== Human lung epithelial cells with BromoTag-PPM1H: 24-hour degrader versus inactive cis control, whole proteome ==

Human lung epithelial cells expressing the Rab phosphatase PPM1H fused to a BromoTag were treated for 24 hours with a bump-and-hole PROTAC that directs the tagged protein to an E3 ligase for destruction. The comparison is the inactive cis stereoisomer, which binds the tag but cannot recruit the ligase. PPM1H opposes the Parkinson's disease kinase LRRK2 by dephosphorylating its Rab substrates.

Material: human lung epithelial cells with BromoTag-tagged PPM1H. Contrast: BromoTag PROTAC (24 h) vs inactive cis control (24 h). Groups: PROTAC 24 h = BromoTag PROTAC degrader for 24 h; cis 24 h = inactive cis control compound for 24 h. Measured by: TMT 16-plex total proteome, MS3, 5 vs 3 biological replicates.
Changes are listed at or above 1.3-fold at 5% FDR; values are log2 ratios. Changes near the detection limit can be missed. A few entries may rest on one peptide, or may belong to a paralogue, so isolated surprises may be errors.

Of 8493 proteins compared, 1 was higher and 1 lower in “PROTAC 24 h” than in “cis 24 h”.

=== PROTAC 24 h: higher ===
Cytochrome P450 1B1 (CYP1B1): +0.9, 5/5 agree.

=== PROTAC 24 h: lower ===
Protein phosphatase 1H (PPM1H): -2.2, 5/5 agree.

Besides the loss of PPM1H, the cytochrome P450 CYP1B1 rises. CYP1B1 is a classic aryl hydrocarbon receptor target induced by foreign small molecules. Its rise may therefore reflect a response to the active degrader compound rather than to loss of the phosphatase.